## Sus scrofa ERP44 (Endoplasmic reticulum protein 44)

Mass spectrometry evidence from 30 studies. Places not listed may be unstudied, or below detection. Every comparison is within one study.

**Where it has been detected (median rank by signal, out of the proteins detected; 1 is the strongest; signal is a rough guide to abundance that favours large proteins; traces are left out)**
endometrium | #430 of 5100 (1 study)
pituitary gland | #490 of 6400 (1 study)
pancreatic ductal organoids | #580 of 8300 (1 study)
pancreas | #510 of 6500 (2 studies, 310 to 710)
liver | #500 of 3700 (2 studies, 440 to 550)
peripheral blood mononuclear cells | #440 of 2800 (1 study)
airway leukocytes | #480 of 2400 (1 study)
jejunum | #370 of 1300 (1 study)
anterior pituitary cells | #830 of 6400 (1 study)
granulosa cells | #710 of 3700 (2 studies, 640 to 790)
left atrium | #880 of 5200 (1 study)
lung | #590 of 2400 (1 study)
kidney | #740 of 3300 (1 study)
lung lower lobe | #730 of 3200 (1 study)
lung upper lobe | #710 of 2900 (1 study)
cerebral cortex | #910 of 4600 (1 study)
jejunum (Sus scrofa domesticus with Porcine epidemic diarrhea virus) | #480 of 1300 (1 study)
right atrium | #1000 of 5200 (1 study)
glomerulus | #570 of 1400 (1 study)
right ventricle | #1100 of 5000 (1 study)
left ventricle | #1100 of 5000 (1 study)
distal colon | #920 of 3200 (1 study)
IPEC-J2 cells | #760 of 2000 (1 study)
duodenum | #1000 of 3500 (1 study)
jejunum | #1000 of 3500 (1 study)
lung | #1200 of 4600 (1 study)
IPEC-J2 cells (Sus scrofa with Salmonella enterica) | #850 of 2100 (1 study)
heart left ventricle | #1200 of 3500 (1 study)
cecum | #1300 of 3500 (1 study)
breast | #1000 of 2200 (1 study)
heart | #1100 of 2400 (1 study)
skeletal muscle | #1200 of 3000 (1 study)
artery | #1000 of 2100 (1 study)
longissimus dorsi muscle | #1700 of 5100 (1 study)
ileum | #1500 of 3300 (1 study)
fermented sausage (Sus scrofa with Lactococcus lactis) | #1200 of 1900 (1 study)
proximal colon | #1700 of 3500 (1 study)
caudate nucleus | #2200 of 5100 (1 study)
stomach pylorus | #1700 of 3000 (1 study)

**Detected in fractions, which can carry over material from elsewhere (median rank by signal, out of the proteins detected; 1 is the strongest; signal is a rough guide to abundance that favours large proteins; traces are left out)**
liver, microsomes | #170 of 1800 (1 study)
stomach, decellularized extracellular matrix | #200 of 660 (1 study)
gastric parietal cells, tubulovesicles | #440 of 2400 (1 study)
gastric parietal cells, stimulation-associated vesicles | #720 of 2400 (1 study)

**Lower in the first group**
PEDV infection vs uninfected control — jejunum of 7-day-old piglets — 1.5x (n=7)